## WASH complex subunit 4 (RGD1309995), Rattus norvegicus

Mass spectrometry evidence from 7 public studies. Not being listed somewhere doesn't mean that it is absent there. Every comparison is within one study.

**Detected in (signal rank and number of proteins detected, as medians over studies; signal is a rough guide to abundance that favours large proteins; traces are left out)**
  neurointermediate lobe of pituitary — #1600 of 7800 (1 study)
  spermatocytes — #2200 of 4300 (1 study)
  Sertoli cells — #2300 of 4400 (1 study)
  oligodendrocyte precursor cells — #2100 of 3400 (1 study)
  spermatids — #2500 of 4200 (1 study)
  R28 cells — #2600 of 4200 (1 study)
  cardiomyocytes — #3000 of 5500 (1 study)
  left atrium — #3100 of 5600 (1 study)
  right atrium — #3300 of 5700 (1 study)
  right ventricle — #3200 of 5300 (1 study)
  left ventricle — #3200 of 5400 (1 study)

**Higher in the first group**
  neonatal rat ventricular myocytes in culture; Tbx18 transduction vs GFP transduction: 1.3-fold (n=5)